# MTHFD1 – C-1-tetrahydrofolate synthase, cytoplasmic in Canis lupus

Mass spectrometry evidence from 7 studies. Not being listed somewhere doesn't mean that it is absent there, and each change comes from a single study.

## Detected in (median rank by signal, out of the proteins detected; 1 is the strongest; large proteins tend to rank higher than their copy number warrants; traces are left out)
• SI-6 cells (Canis lupus familiaris with Influenza A virus) [#41 of 1300 (1 study)]
• MDCK cells (Canis lupus familiaris with Influenza A virus) [#48 of 1300 (1 study)]
• endothelial colony-forming cells [#760 of 7200 (1 study)]
• mammary tumor [#660 of 2000 (1 study)]

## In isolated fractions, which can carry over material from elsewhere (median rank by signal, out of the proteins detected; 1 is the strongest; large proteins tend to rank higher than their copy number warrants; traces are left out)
• MDCK cells, extracellular vesicles [#84 of 680 (2 studies, 76 to 91)]
• dog uterine stromal cells, extracellular vesicles [#220 of 2200 (1 study)]
• jejunum, mucus [#420 of 3500 (1 study)]
• ileum, mucus [#440 of 3100 (1 study)]
• duodenum, mucus [#470 of 3300 (1 study)]
• distal colon, mucus [#530 of 3600 (1 study)]
• proximal colon, mucus [#550 of 3200 (1 study)]